## PVALB, Parvalbumin alpha in Homo sapiens

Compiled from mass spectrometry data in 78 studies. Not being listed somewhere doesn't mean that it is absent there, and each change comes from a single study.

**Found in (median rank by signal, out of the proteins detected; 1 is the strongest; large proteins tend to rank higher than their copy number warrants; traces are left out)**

• cerebellar cortex | #61 of 1500 (1 study)
• mammary xenograft tumor (Homo sapiens with Mus musculus) | #180 of 8100 (1 study)
• RPMI-8226 cells | #300 of 4900 (3 studies, 110 to 600)
• Purkinje cells | #340 of 3400 (1 study)
• motor cortex | #360 of 3000 (1 study)
• retina | #440 of 4100 (2 studies, 310 to 560)
• aqueous humor | #330 of 1500 (2 studies, 250 to 400)
• teratoma | #520 of 3400 (1 study)
• cerebrospinal fluid | #360 of 1100 (9 studies, middle half 330 to 420)
• kidney tubulointerstitium | #940 of 6800 (1 study)
• substantia nigra | #820 of 4800 (3 studies, 440 to 2500)
• frontal cortex | #700 of 2900 (4 studies, 330 to 4600)
• prefrontal cortex | #1100 of 5100 (2 studies, 700 to 1500)
• blood platelets | #1000 of 4100 (1 study)
• white matter | #1100 of 4100 (2 studies, 470 to 1700)
• skeletal muscle fibers | #800 of 2100 (4 studies, 540 to 1100)
• dorsolateral prefrontal cortex | #950 of 2800 (1 study)
• cerebellum | #1100 of 3500 (4 studies, 310 to 1700)
• brainstem | #1200 of 4000 (1 study)
• blood serum | #700 of 1300 (1 study)
• urine | #880 of 2000 (5 studies, 720 to 1400)
• premotor cortex | #1300 of 3700 (1 study)
• skeletal muscle | #1400 of 3700 (4 studies, 600 to 2800)
• kidney cortex | #1900 of 6200 (1 study)
• skin-derived mast cells | #1600 of 4100 (1 study)
• cerebral cortex | #2000 of 5500 (4 studies, 730 to 4500)
• type 1 skeletal muscle fibers | #1300 of 1900 (1 study)
• kidney | #2000 of 3200 (2 studies, 950 to 3100)
• adipose tissue mast cells | #2000 of 3000 (1 study)
• peripheral blood mononuclear cells | #3100 of 6600 (1 study)
• liver | #3500 of 7500 (2 studies, 2900 to 4200)
• Ewing sarcoma cells | #5100 of 7300 (1 study)
• iPSC-derived macrophages | #5800 of 9100 (1 study)
• ovarian tumor | #6200 of 8900 (1 study)

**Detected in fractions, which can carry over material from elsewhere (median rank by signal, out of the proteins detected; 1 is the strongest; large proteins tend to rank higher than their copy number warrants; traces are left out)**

• hippocampus, RIPA buffer extract | #260 of 4200 (1 study)
• retina, RIPA buffer extract | #340 of 4600 (1 study)
• retina, lysis buffer extract | #430 of 4400 (1 study)
• spinal cord, synaptoneurosomes | #920 of 5500 (1 study)
• white matter, extracellular vesicles | #840 of 3500 (1 study)
• hippocampus, lysis buffer extract | #1200 of 4300 (1 study)

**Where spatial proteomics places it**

• cytosol | SGBS preadipocytes, iNeurons

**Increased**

• frontal cortex tissue homogenates from human donors; cerebral amyloid angiopathy vs non-demented controls (Braak 0-3): 2.2× (n=5)
• human embryonic stem cell-derived skeletal muscle myotubes (GENEA016 line) differentiated in culture; testosterone, follistatin and myokine cocktail combined vs untreated: 2.9× (n=3)
• human embryonic stem cell-derived skeletal muscle myotubes (GENEA016 line) differentiated in culture; follistatin vs untreated: 4.1× (n=3)
• H9 human embryonic stem cells differentiating into induced neurons by NGN2 induction; day 1 vs day 0 of neuronal differentiation: 2.2× (n=2)
• H9 human embryonic stem cells differentiating into induced neurons by NGN2 induction; day 2 vs day 0 of neuronal differentiation: 2.7× (n=2)
• H9 human embryonic stem cells differentiating into induced neurons by NGN2 induction; day 4 vs day 0 of neuronal differentiation: 1.7× (n=2)
• adjacent non-tumour kidney tissue from patients with chromophobe renal cell carcinoma; chromophobe renal cell carcinoma tumour vs adjacent healthy kidney tissue: 18× (n=10)
• human U-2 OS osteosarcoma cells; 39 °C vs 37 °C in non-silencing control cells: 2× (n=4)

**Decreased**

• cerebrospinal fluid from human patients; subarachnoid hemorrhage vs control: 1.9× (n=4)
• human HEK293T cells; MG132 vs DMSO in complete medium: 1.7× (n=4)
• human HEK293T cells; MLN4924 vs DMSO in complete medium: 2.2× (n=4)
• human HEK293T cells; MG132 vs DMSO in cysteine-free medium: 1.9× (n=4)
• human HEK293T cells; MLN4924 vs DMSO in cysteine-free medium: 1.6× (n=4)
• H9 human embryonic stem cells differentiating into induced neurons by NGN2 induction; day 8 vs day 0 of neuronal differentiation: 1.3× (n=2)
• H9 human embryonic stem cells differentiating into induced neurons by NGN2 induction; day 10 vs day 0 of neuronal differentiation: 2.1× (n=2)
• H9 human embryonic stem cells differentiating into induced neurons by NGN2 induction; day 12 vs day 0 of neuronal differentiation: 2.7× (n=2)
• human NGN3-inducible iPSC-derived neurons (NGN3m line) differentiated in culture; day 5 vs day 3 of doxycycline-induced NGN3 differentiation: quantified only in Day 3 (n=3)
• human U-2 OS osteosarcoma cells; CPSF6 knockdown vs non-silencing control, both at 37 °C: quantified only in control 37 °C (n=4)
• human U-2 OS osteosarcoma cells; CPSF6 knockdown vs non-silencing control, both at 39 °C: quantified only in control 39 °C (n=4)

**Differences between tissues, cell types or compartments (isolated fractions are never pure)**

• Homo sapiens cerebrospinal fluid; extracellular vesicles vs input CSF: 11× lower (n=2, technical repeats)
• Homo sapiens; PC3 vs 22RV1 cells, both vehicle controls in full medium: 5.2× lower (n=2)

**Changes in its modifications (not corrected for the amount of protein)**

• S2 phosphorylation (P20472): human skin-derived mast cells cultured from skin; SCF (30 min) vs untreated: 1.8× lower (n=3)
• S2 phosphorylation (P20472): human skin-derived mast cells cultured from foreskin tissue; SCF (30 min) vs untreated: 1.8× lower (n=3)